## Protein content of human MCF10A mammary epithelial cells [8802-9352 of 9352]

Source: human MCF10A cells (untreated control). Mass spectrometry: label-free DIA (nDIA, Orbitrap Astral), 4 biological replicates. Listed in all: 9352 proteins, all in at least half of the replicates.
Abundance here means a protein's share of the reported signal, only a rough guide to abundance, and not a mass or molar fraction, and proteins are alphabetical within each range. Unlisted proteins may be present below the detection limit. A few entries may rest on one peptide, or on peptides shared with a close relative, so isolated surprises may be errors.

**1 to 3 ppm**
• AASDH, Beta-alanine-activating enzyme
• ADARB2, Double-stranded RNA-specific editase B2
• ADGRE2, Adhesion G protein-coupled receptor E2
• ADGRF4, Adhesion G protein-coupled receptor F4
• ADGRG2, Adhesion G-protein coupled receptor G2
• ADPRM, Manganese-dependent ADP-ribose/CDP-alcohol diphosphatase
• AFAP1L1, Actin filament-associated protein 1-like 1
• ALKBH1, Nucleic acid dioxygenase ALKBH1
• ANO1, Anoctamin-1
• ANO9, Anoctamin-9
• ANTKMT, Adenine nucleotide translocase lysine N-methyltransferase
• APOA5, Apolipoprotein A-V
• ARG2, Arginase-2, mitochondrial
• ARHGAP19, Rho GTPase-activating protein 19
• ARSD, Arylsulfatase D
• ATP10D, Phospholipid-transporting ATPase VD
• BANP, Protein BANP
• BCL7A, B-cell CLL/lymphoma 7 protein family member A
• BICC1, Protein bicaudal C homolog 1
• BMI1, Polycomb complex protein BMI-1
• BMPR1A, Bone morphogenetic protein receptor type-1A
• C11orf52, Uncharacterized protein C11orf52
• C16orf78, Uncharacterized protein C16orf78
• C16orf87, UPF0547 protein C16orf87
• C2CD3, C2 domain-containing protein 3
• CACNA1S, Voltage-dependent L-type calcium channel subunit alpha-1S
• CAMK1, Calcium/calmodulin-dependent protein kinase type 1
• CCDC82, Coiled-coil domain-containing protein 82
• CCSER2, Serine-rich coiled-coil domain-containing protein 2
• CDH2, Cadherin-2
• CEBPA, CCAAT/enhancer-binding protein alpha
• CENPK, Centromere protein K
• CENPN, Centromere protein N
• CENPO, Centromere protein O
• CEP63, Centrosomal protein of 63 kDa
• CEP68, Centrosomal protein of 68 kDa
• CEP89, Centrosomal protein of 89 kDa
• CEP95, Centrosomal protein of 95 kDa
• CGREF1, Cell growth regulator with EF hand domain protein 1
• CHIC2, Cysteine-rich hydrophobic domain-containing protein 2
• CHST15, Carbohydrate sulfotransferase 15
• CMTM8, CKLF-like MARVEL transmembrane domain-containing protein 8
• COA8, Cytochrome c oxidase assembly factor 8
• COL4A1, Collagen alpha-1(IV) chain
• COQ10A, Coenzyme Q-binding protein COQ10 homolog A, mitochondrial
• CSGALNACT1, Chondroitin sulfate N-acetylgalactosaminyltransferase 1
• CYP4F2, Cytochrome P450 4F2
• CYP4F3, Cytochrome P450 4F3
• CYTH3, Cytohesin-3
• DCAF12, DDB1- and CUL4-associated factor 12
• DCD, Dermcidin
• DENND1B, DENN domain-containing protein 1B
• DENND2C, DENN domain-containing protein 2C
• DGCR2, Integral membrane protein DGCR2/IDD
• DMWD, Dystrophia myotonica WD repeat-containing protein
• DNAH11, Dynein axonemal heavy chain 11
• DNAJB9, DnaJ homolog subfamily B member 9
• DNAL4, Dynein axonemal light chain 4
• DTX4, E3 ubiquitin-protein ligase DTX4
• DUSP4, Dual specificity protein phosphatase 4
• DUSP6, Dual specificity protein phosphatase 6
• E2F3, Transcription factor E2F3
• EEPD1, Endonuclease/exonuclease/phosphatase family domain-containing protein 1
• ELOF1, Transcription elongation factor 1 homolog
• ELOVL6, Very long chain fatty acid elongase 6
• EOLA1, Protein EOLA1
• EP400P1, Putative EP400-like protein
• EPGN, Epigen
• ERG, Transcriptional regulator ERG
• ERVMER34-1, Endogenous retroviral envelope protein HEMO
• ESCO2, N-acetyltransferase ESCO2
• EVA1C, Protein eva-1 homolog C
• F2R, Proteinase-activated receptor 1
• F2RL1, Proteinase-activated receptor 2
• FAAH2, Fatty-acid amide hydrolase 2
• FAHD2B, Oxaloacetate tautomerase FAHD2B, mitochondrial
• FAM13A, Protein FAM13A
• FAM185A, Protein FAM185A
• FAM193B, Protein FAM193B
• FAM204A, Protein FAM204A
• FAM20A, Pseudokinase FAM20A
• FAM53B, Protein FAM53B
• FAM53C, Protein FAM53C
• FGFR3, Fibroblast growth factor receptor 3
• FLRT2, Leucine-rich repeat transmembrane protein FLRT2
• FOS, Protein c-Fos
• FOXC1, Forkhead box protein C1
• FZD1, Frizzled-1
• GDF11, Growth/differentiation factor 11
• GJB2, Gap junction beta-2 protein
• GJC1, Gap junction gamma-1 protein
• GLYATL2, Glycine N-acyltransferase-like protein 2
• GOLGA7B, Golgin subfamily A member 7B
• GP1BA, Platelet glycoprotein Ib alpha chain
• GVINP1, Interferon-induced very large GTPase 1
• H2BC18/H2BC9, Histone H2B type 2-F
• HDAC11, Histone deacetylase 11
• HMGCR, 3-hydroxy-3-methylglutaryl-coenzyme A reductase
• HMGXB3, HMG domain-containing protein 3
• HNRNPA1L2, Heterogeneous nuclear ribonucleoprotein A1-like 2
• HRH1, Histamine H1 receptor
• ICE2, Little elongation complex subunit 2
• ICOSLG, ICOS ligand
• IFT22, Intraflagellar transport protein 22 homolog
• IFT46, Intraflagellar transport protein 46 homolog
• IGFBP6, Insulin-like growth factor-binding protein 6
• INKA1, PAK4-inhibitor INKA1
• ITGA10, Integrin alpha-10
• JARID2, Protein Jumonji
• KATNIP, Katanin-interacting protein
• KIAA0232, Uncharacterized protein KIAA0232
• KICS2, KICSTOR subunit 2
• KIF21B, Kinesin-like protein KIF21B
• KLF12, Krueppel-like factor 12
• KLF6, Krueppel-like factor 6
• KLHL13, Kelch-like protein 13
• KLHL18, Kelch-like protein 18
• KLHL2, Kelch-like protein 2
• KLHL21, Kelch-like protein 21
• KLHL8, Kelch-like protein 8
• KLRG2, Killer cell lectin-like receptor subfamily G member 2
• KMT5B, Histone-lysine N-methyltransferase KMT5B
• KRTCAP3, Keratinocyte-associated protein 3
• LCOR, Ligand-dependent corepressor
• LDHAL6A, L-lactate dehydrogenase A-like 6A
• LEPROT, Leptin receptor gene-related protein
• LETM2, LETM1 domain-containing protein LETM2, mitochondrial
• LIN37, Protein lin-37 homolog
• LRFN4, Leucine-rich repeat and fibronectin type-III domain-containing protein 4
• LRR1, Leucine-rich repeat protein 1
• LSM10, U7 snRNA-associated Sm-like protein LSm10
• LTBP3, Latent-transforming growth factor beta-binding protein 3
• LY6K, Lymphocyte antigen 6K
• MALL, MAL-like protein
• MAP3K9, Mitogen-activated protein kinase kinase kinase 9
• MAPK6, Mitogen-activated protein kinase 6
• MARCHF7, E3 ubiquitin-protein ligase MARCHF7
• MBNL3, Muscleblind-like protein 3
• MECOM, Histone-lysine N-methyltransferase MECOM
• MEGF9, Multiple epidermal growth factor-like domains protein 9
• MEIS1, Homeobox protein Meis1
• METTL18, Histidine protein methyltransferase 1 homolog
• METTL25, Probable methyltransferase-like protein 25
• MIS18BP1, Mis18-binding protein 1
• MKNK2, MAP kinase-interacting serine/threonine-protein kinase 2
• MKS1, Tectonic-like complex member MKS1
• MMACHC, Cyanocobalamin reductase / alkylcobalamin dealkylase
• MTF1, Metal regulatory transcription factor 1
• MTLN, Mitoregulin
• MTRF1L, Peptide chain release factor 1-like, mitochondrial
• MUS81, Structure-specific endonuclease subunit MUS81
• MYCN, N-myc proto-oncogene protein
• MZT2A, Mitotic-spindle organizing protein 2A
• N4BP2L2, NEDD4-binding protein 2-like 2
• NBEA, Neurobeachin
• NBPF10, NBPF family member NBPF10
• NCR3LG1, Natural cytotoxicity triggering receptor 3 ligand 1
• NDST2, Bifunctional heparan sulfate N-deacetylase/N-sulfotransferase 2
• NETO2, Neuropilin and tolloid-like protein 2
• NGFR, Tumor necrosis factor receptor superfamily member 16
• NINJ1, Ninjurin-1
• NIPAL1, Magnesium transporter NIPA3
• NPHP4, Nephrocystin-4
• NRXN2, Neurexin-2
• OPN3, Opsin-3
• ORAI1, Calcium release-activated calcium channel protein 1
• PAQR7, Membrane progestin receptor alpha
• PCNX4, Pecanex-like protein 4
• PER1, Period circadian protein homolog 1
• PEX11A, Peroxisomal membrane protein 11A
• PEX12, Peroxisome assembly protein 12
• PHF1, PHD finger protein 1
• PHLPP1, PH domain leucine-rich repeat-containing protein phosphatase 1
• PIGQ, Phosphatidylinositol N-acetylglucosaminyltransferase subunit Q
• PIK3CD, Phosphatidylinositol 4,5-bisphosphate 3-kinase catalytic subunit delta isoform
• PITPNM2, Membrane-associated phosphatidylinositol transfer protein 2
• PLEKHA4, Pleckstrin homology domain-containing family A member 4
• PLEKHN1, Pleckstrin homology domain-containing family N member 1
• PLPP3, Phospholipid phosphatase 3
• PLTP, Phospholipid transfer protein
• POLL, DNA polymerase lambda
• POLM, DNA-directed DNA/RNA polymerase mu
• POMT2, Protein O-mannosyl-transferase 2
• PPP1R35, Protein phosphatase 1 regulatory subunit 35
• PRELID3B, PRELI domain containing protein 3B
• PRMT2, Protein arginine N-methyltransferase 2
• PRODH, Proline dehydrogenase 1, mitochondrial
• PTPN18, Tyrosine-protein phosphatase non-receptor type 18
• PWP2, Periodic tryptophan protein 2 homolog
• RAB40C, Ras-related protein Rab-40C
• RAET1E, Retinoic acid early transcript 1E
• RAP1GAP, Rap1 GTPase-activating protein 1
• RCHY1, RING finger and CHY zinc finger domain-containing protein 1
• REPS2, RalBP1-associated Eps domain-containing protein 2
• REST, RE1-silencing transcription factor
• RETREG1, Reticulophagy regulator 1
• REXO1, RNA exonuclease 1 homolog
• RFXANK, DNA-binding protein RFXANK
• RGS19, Regulator of G-protein signaling 19
• RINL, Ras and Rab interactor-like protein
• RMI1, RecQ-mediated genome instability protein 1
• RNF115, E3 ubiquitin-protein ligase RNF115
• RNF138, E3 ubiquitin-protein ligase RNF138
• RNF168, E3 ubiquitin-protein ligase RNF168
• RNPEPL1, Aminopeptidase RNPEPL1
• ROBO3, Roundabout homolog 3
• RPGRIP1L, Protein fantom
• SARAF, Store-operated calcium entry-associated regulatory factor
• SEL1L3, Protein sel-1 homolog 3
• SENP5, Sentrin-specific protease 5
• SETD6, N-lysine methyltransferase SETD6
• SETD9, SET domain-containing protein 9
• SIAH1, E3 ubiquitin-protein ligase SIAH1
• SIRT7, NAD-dependent protein deacetylase sirtuin-7
• SKA1, SKA complex subunit 1
• SKA2, Spindle and kinetochore-associated protein 2
• SKIDA1, SKI/DACH domain-containing protein 1
• SLC19A2, Thiamine transporter 1
• SLC22A4, Solute carrier family 22 member 4
• SLC25A16, Solute carrier family 25 member 16
• SLC25A26, Mitochondrial S-adenosylmethionine carrier protein
• SLC25A33, Solute carrier family 25 member 33
• SLC26A11, Sodium-independent sulfate anion transporter
• SLC2A5, Solute carrier family 2, facilitated glucose transporter member 5
• SLC35C2, Solute carrier family 35 member C2
• SLCO3A1, Solute carrier organic anion transporter family member 3A1
• SNAI2, Zinc finger protein SNAI2
• SOX8, Transcription factor SOX-8
• SPINDOC, Spindlin interactor and repressor of chromatin-binding protein
• SPOP, Speckle-type POZ protein
• SPRY1, Protein sprouty homolog 1
• SS18L1, Calcium-responsive transactivator
• STARD3, StAR-related lipid transfer protein 3
• SVIP, Small VCP/p97-interacting protein
• SYNE4, Nesprin-4
• SYS1, Protein SYS1 homolog
• TC2N, Tandem C2 domains nuclear protein
• TCAIM, T-cell activation inhibitor, mitochondrial
• TCEANC2, Transcription elongation factor A N-terminal and central domain-containing protein 2
• TCHP, Trichoplein keratin filament-binding protein
• TFDP3, Transcription factor Dp family member 3
• TGFBR1, TGF-beta receptor type-1
• TGIF2, Homeobox protein TGIF2
• THEMIS2, Protein THEMIS2
• TIMELESS, Protein timeless homolog
• TMCO6, Transmembrane and coiled-coil domain-containing protein 6
• TMEM260, Protein O-mannosyl-transferase TMEM260
• TMEM268, Transmembrane protein 268
• TMEM45A, Transmembrane protein 45A
• TMEM9B, Transmembrane protein 9B
• TMOD2, Tropomodulin-2
• TMTC1, Protein O-mannosyl-transferase TMTC1
• TMTC4, Protein O-mannosyl-transferase TMTC4
• TNFAIP8L3, Tumor necrosis factor alpha-induced protein 8-like protein 3
• TPCN2, Two pore channel protein 2
• TRAF5, TNF receptor-associated factor 5
• TRDMT1, tRNA (cytosine(38)-C(5))-methyltransferase
• TRIM7, E3 ubiquitin-protein ligase TRIM7
• TTC14, Tetratricopeptide repeat protein 14
• TTC39A, Tetratricopeptide repeat protein 39A
• TXNDC16, Thioredoxin domain-containing protein 16
• TXNL4B, Thioredoxin-like protein 4B
• UBASH3A, Ubiquitin-associated and SH3 domain-containing protein A
• UHMK1, Serine/threonine-protein kinase Kist
• UNC50, Protein unc-50 homolog
• UPP2, Uridine phosphorylase 2
• USP35, Ubiquitin carboxyl-terminal hydrolase 35
• USP53, Ubiquitin carboxyl-terminal hydrolase 53
• VCPKMT, Protein N-lysine methyltransferase METTL21D
• VILL, Villin-like protein
• WFDC2, WAP four-disulfide core domain protein 2
• ZBTB16, Zinc finger and BTB domain-containing protein 16
• ZBTB9, Zinc finger and BTB domain-containing protein 9
• ZC3H12A, Endoribonuclease ZC3H12A
• ZC3H6, Zinc finger CCCH domain-containing protein 6
• ZKSCAN8, Zinc finger protein with KRAB and SCAN domains 8
• ZNF131, Zinc finger protein 131
• ZNF324, Zinc finger protein 324A
• ZNF335, Zinc finger protein 335
• ZNF438, Zinc finger protein 438
• ZNF507, Zinc finger protein 507
• ZNF532, Zinc finger protein 532
• ZNF57, Zinc finger protein 57
• ZNF646, Zinc finger protein 646
• ZNF655, Zinc finger protein 655
• ZNF672, Zinc finger protein 672
• ZNF688, Zinc finger protein 688
• ZNF691, Zinc finger protein 691
• ZNF814, Zinc finger protein 814
• ZNF845, Zinc finger protein 845
• ZSCAN26, Zinc finger and SCAN domain-containing protein 26

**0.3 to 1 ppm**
• ACTA1, Actin, alpha skeletal muscle
• ALPK1, Alpha-protein kinase 1
• ANGEL1, Protein angel homolog 1
• ANKRA2, Ankyrin repeat family A protein 2
• ARHGAP23, Rho GTPase-activating protein 23
• ARHGAP42, Rho GTPase-activating protein 42
• ASB15, Ankyrin repeat and SOCS box protein 15
• ASPHD2, Aspartate beta-hydroxylase domain-containing protein 2
• ATPSCKMT, ATP synthase subunit C lysine N-methyltransferase
• ATXN7L2, Ataxin-7-like protein 2
• AVPI1, Arginine vasopressin-induced protein 1
• BCL2L11, Bcl-2-like protein 11
• BCO2, Carotenoid-cleaving dioxygenase, mitochondrial
• BIN2, Bridging integrator 2
• BTBD8, BTB/POZ domain-containing protein 8
• C14orf93, Uncharacterized protein C14orf93
• C1orf53, Uncharacterized protein C1orf53
• C6orf89, Bombesin receptor-activated protein C6orf89
• CACNA1A, Voltage-dependent P/Q-type calcium channel subunit alpha-1A
• CD274, Programmed cell death 1 ligand 1
• CDH6, Cadherin-6
• CDKL5, Cyclin-dependent kinase-like 5
• CENPT, Centromere protein T
• CEP164, Centrosomal protein of 164 kDa
• CNTN3, Contactin-3
• CPAP, Centrosomal P4.1-associated protein
• CSF1, Macrophage colony-stimulating factor 1
• CTC1, CST complex subunit CTC1
• CXCR1, C-X-C chemokine receptor type 1
• DESI2, Deubiquitinase DESI2
• DGCR6, Protein DGCR6
• DISP2, Protein dispatched homolog 2
• DUSP7, Dual specificity protein phosphatase 7
• DUSP9, Dual specificity protein phosphatase 9
• EIF2AK1, Eukaryotic translation initiation factor 2-alpha kinase 1
• EIF4EBP3, Eukaryotic translation initiation factor 4E-binding protein 3
• ETAA1, Ewing's tumor-associated antigen 1
• FAM117A, Protein FAM117A
• FAM161B, Protein FAM161B
• FAM171A2, Protein FAM171A2
• FAM199X, Protein FAM199X
• FAM219A, Protein FAM219A
• FAM25A/FAM25C/FAM25G, Protein FAM25A
• FAM50B, Protein FAM50B
• FANCA, Fanconi anemia group A protein
• FASTK, Fas-activated serine/threonine kinase
• FBXL3, F-box/LRR-repeat protein 3
• FBXO44, F-box only protein 44
• FGGY, FGGY carbohydrate kinase domain-containing protein
• FREM3, FRAS1-related extracellular matrix protein 3
• GASK1B, Golgi-associated kinase 1B
• GPR155, Lysosomal cholesterol signaling protein
• GPX3, Glutathione peroxidase 3
• GRAMD2A, GRAM domain-containing protein 2A
• GSTO2, Glutathione S-transferase omega-2
• GTDC1, tRNA-queuosine alpha-mannosyltransferase
• GUCY1A1, Guanylate cyclase soluble subunit alpha-1
• HBEGF, Proheparin-binding EGF-like growth factor
• HBP1, HMG box-containing protein 1
• HDAC10, Polyamine deacetylase HDAC10
• HELQ, Helicase POLQ-like
• HERC6, Probable E3 ubiquitin-protein ligase HERC6
• HERPUD2, Homocysteine-responsive endoplasmic reticulum-resident ubiquitin-like domain member 2 protein
• HOXC9, Homeobox protein Hox-C9
• HSD3B7, 3 beta-hydroxysteroid dehydrogenase type 7
• IFFO2, Intermediate filament family orphan 2
• IFT43, Intraflagellar transport protein 43 homolog
• IGSF9B, Protein turtle homolog B
• IL10RB, Interleukin-10 receptor subunit beta
• IMMP1L, Mitochondrial inner membrane protease subunit 1
• INPP5E, Phosphatidylinositol polyphosphate 5-phosphatase type IV
• INSIG2, Insulin-induced gene 2 protein
• INVS, Inversin
• IRAK2, Interleukin-1 receptor-associated kinase-like 2
• KCNK5, Potassium channel subfamily K member 5
• KCTD6, BTB/POZ domain-containing protein KCTD6
• KIF3C, Kinesin-like protein KIF3C
• KIF4B, Chromosome-associated kinesin KIF4B
• KLHL5, Kelch-like protein 5
• KLK5, Kallikrein-5
• KRT78, Keratin, type II cytoskeletal 78
• LEPROTL1, Leptin receptor overlapping transcript-like 1
• LMF1, Lipase maturation factor 1
• LMOD2, Leiomodin-2
• LRIG2, Leucine-rich repeats and immunoglobulin-like domains protein 2
• LRP11, Low-density lipoprotein receptor-related protein 11
• LRP6, Low-density lipoprotein receptor-related protein 6
• LRRC8B, Volume-regulated anion channel subunit LRRC8B
• MCTS2, Malignant T-cell-amplified sequence 2
• MDFIC, MyoD family inhibitor domain-containing protein
• MDK, Midkine
• MEGF8, Multiple epidermal growth factor-like domains protein 8
• MFSD14A, Hippocampus abundant transcript 1 protein
• MFSD8, Major facilitator superfamily domain-containing protein 8
• MFSD9, Major facilitator superfamily domain-containing protein 9
• MPND, MPN domain-containing protein
• MPV17L2, Mpv17-like protein 2
• MROH6, Maestro heat-like repeat-containing protein family member 6
• MYO7B, Unconventional myosin-VIIb
• NAPB, Beta-soluble NSF attachment protein
• NEK2, Serine/threonine-protein kinase Nek2
• NIN, Ninein
• NPHP1, Nephrocystin-1
• OTOGL, Otogelin-like protein
• PACSIN1, Protein kinase C and casein kinase substrate in neurons protein 1
• PARD3B, Partitioning defective 3 homolog B
• PCDHA12, Protocadherin alpha-12
• PCDHGB5, Protocadherin gamma-B5
• PCNX1, Pecanex-like protein 1
• PDE8B, High affinity cAMP-specific and IBMX-insensitive 3',5'-cyclic phosphodiesterase 8B
• PDK2, [Pyruvate dehydrogenase (acetyl-transferring)] kinase isozyme 2, mitochondrial
• PDK4, [Pyruvate dehydrogenase (acetyl-transferring)] kinase isozyme 4, mitochondrial
• PKIA, cAMP-dependent protein kinase inhibitor alpha
• PLEKHA8, Pleckstrin homology domain-containing family A member 8
• PLXNA3, Plexin-A3
• PODXL2, Podocalyxin-like protein 2
• PPFIA3, Liprin-alpha-3
• PPP1R3B, Protein phosphatase 1 regulatory subunit 3B
• PREX2, Phosphatidylinositol 3,4,5-trisphosphate-dependent Rac exchanger 2 protein
• PRIMPOL, DNA-directed primase/polymerase protein
• PTOV1, Prostate tumor-overexpressed gene 1 protein
• RAB26, Ras-related protein Rab-26
• RBM48, RNA-binding protein 48
• REV1, DNA repair protein REV1
• RFX2, DNA-binding protein RFX2
• RGPD2, RANBP2-like and GRIP domain-containing protein 2
• RGPD5, RANBP2-like and GRIP domain-containing protein 5/6
• RHBDL2, Rhomboid-related protein 2
• RILPL2, RILP-like protein 2
• RNASE7, Ribonuclease 7
• RNF121, E3 ubiquitin ligase RNF121
• RNF130, E3 ubiquitin-protein ligase RNF130
• RNF139, E3 ubiquitin-protein ligase RNF139
• RNF6, E3 ubiquitin-protein ligase RNF6
• RPUSD1, RNA pseudouridylate synthase domain-containing protein 1
• RTEL1, Regulator of telomere elongation helicase 1
• RXFP1, Relaxin receptor 1
• SAMD12, Sterile alpha motif domain-containing protein 12
• SCARA3, Scavenger receptor class A member 3
• SCMH1, Polycomb protein SCMH1
• SDC3, Syndecan-3
• SEMA6A, Semaphorin-6A
• SERPINB7, Serpin B7
• SGSM3, Small G protein signaling modulator 3
• SIAH2, E3 ubiquitin-protein ligase SIAH2
• SLC10A7, Sodium/bile acid cotransporter 7
• SLC16A4, Monocarboxylate transporter 5
• SLC1A1, Excitatory amino acid transporter 3
• SLC25A38, Mitochondrial glycine transporter
• SLC2A8, Solute carrier family 2, facilitated glucose transporter member 8
• SLC39A9, Zinc transporter ZIP9
• SLC43A2, Large neutral amino acids transporter small subunit 4
• SLC4A11, Solute carrier family 4 member 11
• SLC7A6OS, Probable RNA polymerase II nuclear localization protein SLC7A6OS
• SLX4, Structure-specific endonuclease subunit SLX4
• SMIM7, Small integral membrane protein 7
• SP6, Transcription factor Sp6
• SPINK5, Serine protease inhibitor Kazal-type 5
• SPPL3, Signal peptide peptidase-like 3
• SPRTN, DNA-dependent metalloprotease SPRTN
• STRCP1, Putative stereocilin-like protein
• TCN1, Transcobalamin-1
• TCTN2, Tectonic-2
• TGM5, Protein-glutamine gamma-glutamyltransferase 5
• THBD, Thrombomodulin
• TIGD2, Tigger transposable element-derived protein 2
• TLR5, Toll-like receptor 5
• TLR6, Toll-like receptor 6
• TMEM248, Transmembrane protein 248
• TMEM53, Transmembrane protein 53
• TNFRSF10C, Tumor necrosis factor receptor superfamily member 10C
• TNFRSF21, Tumor necrosis factor receptor superfamily member 21
• TNFSF10, Tumor necrosis factor ligand superfamily member 10
• TRAK1, Trafficking kinesin-binding protein 1
• TRAM1L1, Translocating chain-associated membrane protein 1-like 1
• TRIB3, Tribbles homolog 3
• TSPAN15, Tetraspanin-15
• TSPAN31, Tetraspanin-31
• TSPYL2, Testis-specific Y-encoded-like protein 2
• TSTD2, Thiosulfate sulfurtransferase/rhodanese-like domain-containing protein 2
• TTLL5, Tubulin polyglutamylase TTLL5
• TULP4, Tubby-related protein 4
• USP12, Ubiquitin carboxyl-terminal hydrolase 12
• USP45, Ubiquitin carboxyl-terminal hydrolase 45
• VLDLR, Very low-density lipoprotein receptor
• VWA1, von Willebrand factor A domain-containing protein 1
• ZBED4, Zinc finger BED domain-containing protein 4
• ZBTB14, Zinc finger and BTB domain-containing protein 14
• ZBTB44, Zinc finger and BTB domain-containing protein 44
• ZBTB5, Zinc finger and BTB domain-containing protein 5
• ZC4H2, Zinc finger C4H2 domain-containing protein
• ZCCHC2, Zinc finger CCHC domain-containing protein 2
• ZDHHC8, Palmitoyltransferase ZDHHC8
• ZFP62, Zinc finger protein 62 homolog
• ZFP64, Zinc finger protein 64
• ZFX, Zinc finger X-chromosomal protein
• ZNF184, Zinc finger protein 184
• ZNF202, Zinc finger protein 202
• ZNF219, Zinc finger protein 219
• ZNF250, Zinc finger protein 250
• ZNF28, Zinc finger protein 28
• ZNF319, Zinc finger protein 319
• ZNF445, Zinc finger protein 445
• ZNF552, Zinc finger protein 552
• ZNF557, Zinc finger protein 557
• ZNF652, Zinc finger protein 652
• ZNF718, Zinc finger protein 718
• ZNF865, Zinc finger protein 865
• ZNF888, Zinc finger protein 888

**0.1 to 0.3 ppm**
• ANKRD13B, Ankyrin repeat domain-containing protein 13B
• ARHGAP25, Rho GTPase-activating protein 25
• BRDT, Bromodomain testis-specific protein
• C8orf76, Uncharacterized protein C8orf76
• CAMTA1, Calmodulin-binding transcription activator 1
• CYP4Z1, Cytochrome P450 4Z1
• DNAH17, Dynein axonemal heavy chain 17
• ELOVL2, Very long chain fatty acid elongase 2
• ENPP5, Ectonucleotide pyrophosphatase/phosphodiesterase family member 5
• FRMD4A, FERM domain-containing protein 4A
• GPATCH3, G patch domain-containing protein 3
• GPR161, G-protein coupled receptor 161
• HSF2, Heat shock factor protein 2
• INTU, Protein inturned
• LIPT2, Octanoyl-[acyl-carrier-protein]:protein N-octanoyltransferase LIPT2, mitochondrial
• OR1E1/OR1E2, Olfactory receptor 1E1
• PCDHGB2, Protocadherin gamma-B2
• PPRC1, Peroxisome proliferator-activated receptor gamma coactivator-related protein 1
• RIMBP3C/RIMBP3B/RIMBP3, RIMS-binding protein 3C
• RUSC2, AP-4 complex accessory subunit RUSC2
• SLC28A3, Solute carrier family 28 member 3
• SLC29A2, Equilibrative nucleoside transporter 2
• SSR2, Translocon-associated protein subunit beta
• SYDE2, Rho GTPase-activating protein SYDE2
• TFR2, Transferrin receptor protein 2
• THRB, Thyroid hormone receptor beta
• TMEM170A, Transmembrane protein 170A
• TMEM35B, Transmembrane protein 35B
• TRIM68, E3 ubiquitin-protein ligase TRIM68
• TRIM69, E3 ubiquitin-protein ligase TRIM69
• TRMT44, Probable tRNA (uracil-O(2)-)-methyltransferase
• VGLL3, Transcription cofactor vestigial-like protein 3
• ZDHHC12, Palmitoyltransferase ZDHHC12
• ZNF436, Zinc finger protein 436
• ZNF597, Zinc finger protein 597
• ZNF623, Zinc finger protein 623
• ZNF639, Zinc finger protein 639
• ZNF780A, Zinc finger protein 780A
• ZSWIM1, Zinc finger SWIM domain-containing protein 1
• ZSWIM9, Uncharacterized protein ZSWIM9

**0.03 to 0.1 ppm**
• CCDC77, Coiled-coil domain-containing protein 77
• CNKSR3, Connector enhancer of kinase suppressor of ras 3
• ENOX2, Ecto-NOX disulfide-thiol exchanger 2
• KCTD7, BTB/POZ domain-containing protein KCTD7
• MBD6, Methyl-CpG-binding domain protein 6
• NFE2L1, Endoplasmic reticulum membrane sensor NFE2L1
• TMPRSS13, Transmembrane protease serine 13
• WBP1L, WW domain binding protein 1-like
• ZNF276, Zinc finger protein 276
• ZNF503, Zinc finger protein 503

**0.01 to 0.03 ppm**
• CNTNAP3B, Contactin-associated protein-like 3B